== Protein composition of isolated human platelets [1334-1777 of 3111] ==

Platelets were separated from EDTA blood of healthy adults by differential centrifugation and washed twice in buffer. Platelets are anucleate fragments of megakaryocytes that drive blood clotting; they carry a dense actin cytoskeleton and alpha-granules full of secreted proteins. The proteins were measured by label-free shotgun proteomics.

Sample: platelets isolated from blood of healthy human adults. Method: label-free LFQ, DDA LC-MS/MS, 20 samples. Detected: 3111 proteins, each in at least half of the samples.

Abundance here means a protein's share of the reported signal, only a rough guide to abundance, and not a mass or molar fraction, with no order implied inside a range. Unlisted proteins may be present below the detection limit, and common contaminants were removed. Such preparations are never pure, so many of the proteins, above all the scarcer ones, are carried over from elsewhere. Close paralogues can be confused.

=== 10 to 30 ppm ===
  A1BG; usual location: secreted
  ABCC1; usual location: cell membrane and basolateral cell membrane
  ABCE1; usual location: cytoplasm and mitochondrion
  ABCF1; usual location: cytoplasm and nucleus
  ABHD10; usual location: mitochondrion
  ABLIM3; usual location: cytoplasm
  ACAA1; usual location: peroxisome
  ACAD9; usual location: mitochondrion
  ACADS; usual location: mitochondrion
  ACAP2; usual location: cell membrane and endosome membrane
  ACAT1; usual location: mitochondrion
  ACBD3; usual location: Golgi and mitochondrion
  ACOT7; usual location: cytoplasm and cytosol
  ACOT9; usual location: mitochondrion
  ACSS1; usual location: mitochondrion
  ACTR10; usual location: cytoplasm and cytoskeleton
  ADK; usual location: nucleus and cytoplasm
  ADPRH
  AIP; usual location: cytoplasm
  AKR1B1; usual location: cytoplasm
  ALDH1A1; usual location: cytoplasm and cytosol
  ALDH4A1; usual location: mitochondrion
  ALDH6A1; usual location: mitochondrion
  ANKFY1; usual location: cytoplasm and endosome membrane
  ANKRD27; usual location: early endosome and late endosome
  ANKRD28; usual location: nucleus and nucleoplasm
  ANXA1; usual location: nucleus and cytoplasm
  AP1G2; usual location: Golgi and cytoplasmic vesicle membrane
  AP1S2; usual location: Golgi and cytoplasmic vesicle membrane
  AP2A2; usual location: cell membrane and membrane
  AP2M1; usual location: cell membrane and membrane
  AP3S1; usual location: Golgi and cytoplasmic vesicle membrane
  APLP2; usual location: cell membrane and nucleus
  APOA4; usual location: secreted
  APOBR; usual location: cell membrane
  APOC3; usual location: secreted
  APOH; usual location: secreted
  APOOL; usual location: mitochondrion
  ARF6; usual location: cytoplasm and cytosol
  ARHGEF2; usual location: cytoplasm and cytoskeleton
  ARL1; usual location: Golgi and membrane
  ARL3; usual location: Golgi and cytoplasm
  ARMCX3; usual location: mitochondrion and cytoplasm
  ARPC1A; usual location: cytoplasm and cytoskeleton
  ASPH; usual location: endoplasmic reticulum and sarcoplasmic reticulum membrane
  ATAD3A; usual location: mitochondrion
  ATG7; usual location: cytoplasm and preautophagosomal structure
  ATOX1
  ATP11B; usual location: recycling endosome membrane and early endosome
  ATP13A1; usual location: endoplasmic reticulum
  ATP6V0D1; usual location: membrane and lysosome
  ATP6V1H; usual location: cytoplasmic vesicle and clathrin-coated vesicle membrane
  AUH; usual location: mitochondrion
  BANF1; usual location: nucleus and chromosome
  BANK1
  BET1; usual location: endoplasmic reticulum and Golgi
  BNIP2; usual location: cytoplasm and perinuclear region
  BOLA2; usual location: cytoplasm and nucleus
  BZW1
  C2CD5; usual location: cytoplasmic vesicle membrane and cytoplasm
  C9; usual location: secreted and target cell membrane
  CA13
  CARMIL1; usual location: cytoplasm and cytoskeleton
  CARS1; usual location: cytoplasm
  CBL; usual location: cytoplasm and cell membrane
  CCDC47; usual location: endoplasmic reticulum and rough endoplasmic reticulum membrane
  CCDC6; usual location: cytoplasm and cytoskeleton
  CCN2; usual location: secreted and extracellular space
  CDIPT; usual location: endoplasmic reticulum and cell membrane
  CDK5RAP3; usual location: endoplasmic reticulum and cytoplasm
  CEP131; usual location: cytoplasm and cytoskeleton
  CFH; usual location: secreted
  CHID1; usual location: secreted and lysosome
  CHMP1A; usual location: cytoplasm and endosome membrane
  CIAPIN1; usual location: cytoplasm and nucleus
  CLASP1; usual location: cytoplasm and cytoskeleton
  CLASP2; usual location: cytoplasm and cytoskeleton
  CLCN3; usual location: early endosome membrane and late endosome membrane
  CNP; usual location: membrane and melanosome
  CNPY2; usual location: endoplasmic reticulum
  CNPY3; usual location: endoplasmic reticulum
  COG4; usual location: cytoplasm and cytosol
  COG5; usual location: cytoplasm and cytosol
  COG7; usual location: Golgi
  COPS3; usual location: cytoplasm and nucleus
  COPS6; usual location: nucleus and cytoplasm
  COPS8; usual location: cytoplasm and nucleus
  CRAT; usual location: endoplasmic reticulum and peroxisome
  CRYL1; usual location: cytoplasm
  CSNK2A2; usual location: nucleus and cytoplasm
  CSNK2B; usual location: nucleus
  CTDSPL; usual location: nucleus
  CTNND1; usual location: cell junction and adherens junction
  CTPS1; usual location: cytoplasm and cytosol
  CTPS2
  CUL4B; usual location: cytoplasm and nucleus
  CUL5; usual location: nucleus
  CUTA
  CXCR4; usual location: cell membrane and cell junction
  DAB2; usual location: cytoplasm and cytoplasmic vesicle
  DAD1; usual location: endoplasmic reticulum
  DBT; usual location: mitochondrion
  DCAKD
  DCTD
  DCTN4; usual location: cytoplasm and cytoskeleton
  DDX19B; usual location: cytoplasm and nucleus
  DEF6; usual location: cytoplasm and cell membrane
  DENND2C
  DENND4C; usual location: cytoplasmic vesicle membrane and cell membrane
  DERA; usual location: cytoplasm and cytoplasmic granule
  DGKG; usual location: membrane and cytoplasm
  DHRS7B; usual location: endoplasmic reticulum
  DIABLO; usual location: mitochondrion and cytoplasm
  DLAT; usual location: mitochondrion
  DLGAP4; usual location: membrane
  DNAH9; usual location: cytoplasm and cytoskeleton
  DNAJA1; usual location: membrane and cytoplasm
  DOCK11
  DPP7; usual location: lysosome and cytoplasmic vesicle
  DPYD; usual location: cytoplasm
  DYNC1LI2; usual location: cytoplasm and cytoskeleton
  ECM1; usual location: secreted and extracellular space
  EFNB1; usual location: cell membrane and membrane raft
  EHD4; usual location: early endosome membrane and recycling endosome membrane
  EHHADH; usual location: peroxisome
  EIF3D; usual location: cytoplasm
  EIF3E; usual location: cytoplasm and nucleus
  EIF3I; usual location: cytoplasm
  EIF5; usual location: cytoplasm
  EIF5B; usual location: cytoplasm
  ELOVL7; usual location: endoplasmic reticulum
  EML3; usual location: cytoplasm and cytoskeleton
  EML4; usual location: cytoplasm and cytoskeleton
  ENPP4; usual location: cell membrane
  EPB41L3; usual location: cytoplasm and cytoskeleton
  EPN1; usual location: cytoplasm and cell membrane
  ERC1; usual location: cytoplasm and cytoskeleton
  EVI5L
  EXOC1; usual location: midbody and midbody ring
  EXOC3; usual location: cytoplasm and perinuclear region
  EXOC3L4
  EXOC6B
  EXOC7; usual location: cytoplasm and cytosol
  FAF2; usual location: cytoplasm and lipid droplet
  FAM114A2
  FAM120A; usual location: cytoplasm and cell membrane
  FAM177A1
  FAM234A; usual location: membrane
  FAM3C; usual location: secreted and cytoplasmic vesicle
  FARSA; usual location: cytoplasm
  FARSB; usual location: cytoplasm
  FCGR2A/FCGR2C; usual location: cell membrane
  FCN3; usual location: secreted
  FGD4; usual location: cytoplasm and cytoskeleton
  FKBP2; usual location: endoplasmic reticulum
  FKBP5; usual location: cytoplasm and nucleus
  FN3KRP
  FXN; usual location: mitochondrion and cytoplasm
  FYCO1; usual location: cytoplasmic vesicle and autophagosome
  G3BP2; usual location: cytoplasm and stress granule
  GAK; usual location: cytoplasm and perinuclear region
  GALK1
  GALNT2; usual location: Golgi and secreted
  GART
  GCLC
  GGH; usual location: secreted and extracellular space
  GLB1; usual location: lysosome and cytoplasm
  GLCE; usual location: Golgi
  GMPPA; usual location: cytoplasm
  GMPPB; usual location: cytoplasm
  GNAS; usual location: cell membrane
  GNB5; usual location: membrane
  GOLGA2; usual location: Golgi and endoplasmic reticulum
  GPD1L; usual location: cytoplasm
  GPSM3; usual location: cytoplasm
  GRK6; usual location: membrane
  GSK3B; usual location: cytoplasm and nucleus
  GSN
  GUSB; usual location: lysosome
  GYS1
  HACD3; usual location: endoplasmic reticulum
  HBD
  HBG2
  HBS1L; usual location: cytoplasm
  HDAC5; usual location: nucleus and cytoplasm
  HDAC6; usual location: cytoplasm and cytoskeleton
  HDLBP; usual location: cytoplasm and nucleus
  HEATR5B; usual location: cytoplasm and perinuclear region
  HEXB; usual location: lysosome and cytoplasmic vesicle
  HIBCH; usual location: mitochondrion
  HM13; usual location: endoplasmic reticulum and membrane
  HNRNPA3; usual location: nucleus
  HNRNPH2; usual location: nucleus and nucleoplasm
  HOMER2; usual location: cytoplasm and cell membrane
  IARS2; usual location: mitochondrion
  IDUA; usual location: lysosome
  IGF2BP2; usual location: nucleus and cytoplasm
  IGHG3; usual location: secreted and cell membrane
  IKBIP; usual location: endoplasmic reticulum
  IKBKB; usual location: cytoplasm and nucleus
  IMPDH2; usual location: cytoplasm and nucleus
  INPPL1; usual location: cytoplasm and cytosol
  IPO9; usual location: cytoplasm and nucleus
  IRAK4; usual location: cytoplasm
  IST1; usual location: cytoplasmic vesicle and cytoplasm
  ITGB5; usual location: cell membrane
  ITPA; usual location: cytoplasm
  ITPKB; usual location: cytoplasm and cytoskeleton
  ITPRID2; usual location: cytoplasm
  ITSN2; usual location: cytoplasm
  JAK2; usual location: endomembrane system and cytoplasm
  JPT2; usual location: cytoplasm and nucleus
  KARS1; usual location: cytoplasm and cytosol
  KIDINS220; usual location: membrane and late endosome
  KPNA1; usual location: cytoplasm and nucleus
  KSR1; usual location: cytoplasm and membrane
  LACTB; usual location: mitochondrion
  LAMP2; usual location: lysosome and endosome membrane
  LAMTOR1; usual location: lysosome and late endosome membrane
  LGMN; usual location: lysosome
  LHFPL2; usual location: membrane
  LIMD1; usual location: cytoplasm and nucleus
  LIPA; usual location: lysosome
  LMNA; usual location: nucleus and nucleoplasm
  LNPEP; usual location: cell membrane and secreted
  LNPK; usual location: endoplasmic reticulum
  LRRC47
  LRRC8A; usual location: cell membrane and lysosome
  LRRC8D; usual location: cell membrane and endoplasmic reticulum
  LSS; usual location: endoplasmic reticulum
  MAN2A1; usual location: Golgi
  MAP2K2; usual location: cytoplasm and membrane
  MAP3K5; usual location: cytoplasm and endoplasmic reticulum
  MAPKAPK3; usual location: nucleus and cytoplasm
  MAT2B
  MBNL1; usual location: nucleus and cytoplasm
  MBP; usual location: myelin membrane and nucleus
  MCEMP1; usual location: membrane
  MEAK7; usual location: membrane and cytoplasm
  MEMO1
  MFF; usual location: mitochondrion and peroxisome
  MFN2; usual location: mitochondrion
  MIA3; usual location: endoplasmic reticulum
  MLC1; usual location: membrane and cell membrane
  MOGS; usual location: endoplasmic reticulum
  MPI; usual location: cytoplasm
  MSRA; usual location: mitochondrion and cytoplasm
  MTHFR
  MTOR; usual location: lysosome and endoplasmic reticulum
  MTX2; usual location: mitochondrion
  MYCBP; usual location: cytoplasm and nucleus
  MYDGF; usual location: secreted and endoplasmic reticulum
  NAGK
  NAMPT; usual location: nucleus and cytoplasm
  NANS
  NBAS; usual location: cytoplasm and endoplasmic reticulum
  NCK1; usual location: cytoplasm and endoplasmic reticulum
  NCSTN; usual location: membrane and cytoplasmic vesicle membrane
  NDUFA10; usual location: mitochondrion
  NDUFA5; usual location: mitochondrion
  NDUFA9; usual location: mitochondrion
  NDUFAB1; usual location: mitochondrion
  NDUFS2; usual location: mitochondrion
  NDUFS3; usual location: mitochondrion
  NDUFS5; usual location: mitochondrion
  NDUFS8; usual location: mitochondrion
  NDUFV1; usual location: mitochondrion
  NIBAN1; usual location: cytoplasm and membrane
  NIPSNAP2; usual location: mitochondrion
  NIT1; usual location: mitochondrion and cytoplasm
  NIT2; usual location: cytoplasm
  NMT1; usual location: cytoplasm and cytosol
  NOMO2/NOMO3; usual location: endoplasmic reticulum
  NQO2; usual location: cytoplasm
  NRDC; usual location: mitochondrion and cell projection
  NT5C2; usual location: cytoplasm and cytosol
  NUDT2
  NUDT5; usual location: nucleus
  NUMB; usual location: cell membrane and endosome membrane
  OCIAD1; usual location: endosome
  OPTN; usual location: cytoplasm and perinuclear region
  ORM2; usual location: secreted
  OSBPL8; usual location: endoplasmic reticulum and nucleus
  OTUD6B
  OXSR1; usual location: cytoplasm
  PAIP1; usual location: cytoplasm
  PARP10; usual location: nucleus and nucleolus
  PCK2; usual location: mitochondrion
  PCTP; usual location: cytoplasm
  PEPD
  PFDN6
  PGAM5; usual location: mitochondrion
  PGM2L1; usual location: cytoplasm and cytosol
  PIK3CB; usual location: cytoplasm and nucleus
  PIN1; usual location: nucleus and cytoplasm
  PIP4P2; usual location: late endosome membrane and lysosome
  PITPNC1; usual location: cytoplasm
  PITRM1; usual location: mitochondrion
  PKN1; usual location: cytoplasm and nucleus
  PKP2; usual location: nucleus and cell junction
  PLCB4; usual location: cell membrane
  PLPBP
  PNMA1; usual location: nucleus and nucleolus
  POTEE/POTEF
  PPA1; usual location: cytoplasm
  PPCS
  PPFIA1; usual location: cytoplasm and cell cortex
  PPP1R21; usual location: early endosome
  PPP2R2A
  PPP2R5E; usual location: cytoplasm
  PPP5C; usual location: nucleus and cytoplasm
  PRKAG1
  PRKAR2A; usual location: cytoplasm and cell membrane
  PRPS2
  PRPSAP1
  PRRC1; usual location: Golgi and cytoplasm
  PSAP; usual location: lysosome and secreted
  PSMB10; usual location: cytoplasm and nucleus
  PSMB3; usual location: cytoplasm and nucleus
  PSMB6; usual location: cytoplasm and nucleus
  PSMB9; usual location: cytoplasm and nucleus
  PSMD4
  PSMD5
  PSMF1; usual location: cytoplasm and endoplasmic reticulum
  PTRHD1
  PURA; usual location: nucleus
  RAB13; usual location: cell membrane and cytoplasmic vesicle membrane
  RAB35; usual location: cell membrane and membrane
  RAB4A; usual location: membrane and cytoplasm
  RAB4B; usual location: cell membrane and early endosome membrane
  RAP2C; usual location: cytoplasm and recycling endosome membrane
  REPS1; usual location: membrane and clathrin-coated pit
  RER1; usual location: Golgi
  RGS6; usual location: cytoplasm and cytosol
  RHOF; usual location: cell membrane and cytoplasm
  RIC8A; usual location: cytoplasm and cell cortex
  RILP; usual location: late endosome membrane and lysosome
  RILPL2; usual location: cytoplasm and cytosol
  RNASEL; usual location: cytoplasm and mitochondrion
  RPE
  RPLP2
  RPS12; usual location: cytoplasm and nucleus
  RPS6KA3; usual location: nucleus and cytoplasm
  RPSA; usual location: cell membrane and cytoplasm
  RUVBL2; usual location: nucleus and nucleoplasm
  S100A9; usual location: secreted and cytoplasm
  SAMD14
  SAR1B; usual location: endoplasmic reticulum and Golgi
  SAV1; usual location: nucleus and cytoplasm
  SBDS; usual location: cytoplasm and nucleus
  SCAMP3; usual location: membrane
  SCARF1; usual location: membrane
  SCPEP1; usual location: secreted
  SCRN3
  SDF2L1; usual location: endoplasmic reticulum
  SDHB; usual location: mitochondrion
  SEC14L5
  SEC16A; usual location: endoplasmic reticulum and Golgi
  SEC24C; usual location: cytoplasmic vesicle and copii-coated vesicle membrane
  SEC24D; usual location: cytoplasmic vesicle and copii-coated vesicle membrane
  SEC62; usual location: endoplasmic reticulum
  SEMA4D; usual location: cell membrane
  SERPINA3; usual location: secreted
  SERPINC1; usual location: secreted and extracellular space
  SGTA; usual location: cytoplasm and nucleus
  SHMT1; usual location: cytoplasm
  SHOC2; usual location: cytoplasm and nucleus
  SKIC2; usual location: nucleus and cytoplasm
  SKIC8; usual location: nucleus and cytoplasm
  SLA2; usual location: cytoplasm and cell membrane
  SLC25A15; usual location: mitochondrion
  SLC25A20; usual location: mitochondrion
  SLC2A1; usual location: cell membrane and melanosome
  SLC35A4; usual location: mitochondrion
  SLC9A1; usual location: cell membrane and basolateral cell membrane
  SMAD2; usual location: cytoplasm and nucleus
  SNX9; usual location: cytoplasmic vesicle membrane and cell membrane
  SPCS1; usual location: endoplasmic reticulum
  SPCS3; usual location: endoplasmic reticulum
  SPN; usual location: membrane and cell projection
  SSBP1; usual location: mitochondrion
  SSR1; usual location: endoplasmic reticulum
  SSR3; usual location: endoplasmic reticulum
  STAT5A; usual location: cytoplasm and nucleus
  STEAP3; usual location: endosome membrane
  STK38; usual location: nucleus and cytoplasm
  STOML2; usual location: cell membrane and mitochondrion
  STX12; usual location: endosome membrane and Golgi
  STXBP1; usual location: cytoplasm and cytosol
  STXBP3; usual location: cytoplasm and cytosol
  SULT1A1/SULT1A2; usual location: cytoplasm
  SYPL1; usual location: cytoplasmic vesicle membrane and melanosome
  TAB1; usual location: cytoplasm and cytosol
  TBC1D10B; usual location: cytoplasm and cell membrane
  TBC1D5; usual location: endosome membrane and cytoplasmic vesicle
  TBCD; usual location: cell junction and tight junction
  TBK1; usual location: cytoplasm
  TBL1XR1; usual location: nucleus
  TEC; usual location: cytoplasm and cell membrane
  TEX264; usual location: endoplasmic reticulum and cytoplasmic vesicle
  TGFBI; usual location: secreted and extracellular space
  TGOLN2; usual location: cell membrane and Golgi
  TICAM2/TMED7; usual location: cytoplasm and Golgi
  TIPRL; usual location: cytoplasm
  TMCC2; usual location: endoplasmic reticulum
  TMED5; usual location: endoplasmic reticulum and Golgi
  TMEM33; usual location: endoplasmic reticulum and melanosome
  TMEM9; usual location: lysosome and late endosome membrane
  TNPO2; usual location: cytoplasm and nucleus
  TNPO3; usual location: nucleus and cytoplasm
  TOR1AIP2; usual location: endoplasmic reticulum and nucleus
  TPST2; usual location: Golgi
  TRAPPC3; usual location: Golgi and endoplasmic reticulum
  TRAPPC8; usual location: Golgi
  TSNAX; usual location: cytoplasm and perinuclear region
  TSPAN32; usual location: membrane
  TTC1
  TTC7B; usual location: cytoplasm and cytosol
  TTLL12; usual location: cytoplasm and midbody
  TTYH3; usual location: cell membrane
  TUBGCP2; usual location: cytoplasm and cytoskeleton
  UBE2M
  UBE2V2
  UBE3C
  UBR1; usual location: cytoplasm and cytosol
  UMPS
  UQCRQ; usual location: mitochondrion
  USP7; usual location: nucleus and cytoplasm
  VPS16; usual location: late endosome membrane and lysosome
  VPS25; usual location: cytoplasm and endosome membrane
  VPS28; usual location: cell membrane and late endosome membrane
  VPS33B; usual location: late endosome membrane and lysosome
  VTA1; usual location: cytoplasm and endosome membrane
  VTI1B; usual location: early endosome membrane and late endosome membrane
  WASF1; usual location: cytoplasm and cytoskeleton
  WASHC2C; usual location: early endosome membrane and cell membrane
  WDR37; usual location: cytoplasm and nucleus
  WIPF1; usual location: cytoplasmic vesicle and cytoplasm
  WNK1; usual location: cytoplasm and nucleus
  XPO4; usual location: cytoplasm and nucleus
  XYLT2; usual location: Golgi and secreted
  YOD1; usual location: cytoplasm
  ZFAND2B; usual location: endoplasmic reticulum
  ZW10; usual location: cytoplasm and endoplasmic reticulum